## UBX domain-containing protein 1 (ubxn1) in Danio rerio [Q6NXA9]

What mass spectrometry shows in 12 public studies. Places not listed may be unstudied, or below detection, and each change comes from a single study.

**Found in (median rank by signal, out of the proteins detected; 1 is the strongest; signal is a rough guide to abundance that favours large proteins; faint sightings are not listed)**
PAC2 cells	rank 820 of 6400 (1 study)
brain	rank 310 of 800 (1 study)
sperm	rank 760 of 4700 (1 study)
embryo	rank 1200 of 5700 (2 studies, 580 to 1700)
atrium	rank 1500 of 5300 (1 study)
ventricle	rank 1500 of 5000 (1 study)
liver	rank 1600 of 5200 (1 study)
larval trunk	rank 1800 of 5700 (1 study)
endothelial cells	rank 1100 of 2000 (1 study)
larva	rank 2000 of 6000 (1 study)
eye	rank 1700 of 2700 (1 study)

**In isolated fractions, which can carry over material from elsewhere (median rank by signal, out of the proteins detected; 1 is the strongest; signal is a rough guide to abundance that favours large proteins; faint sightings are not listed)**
lens, nucleus	rank 410 of 1500 (1 study)
lens, cortex	rank 430 of 1600 (1 study)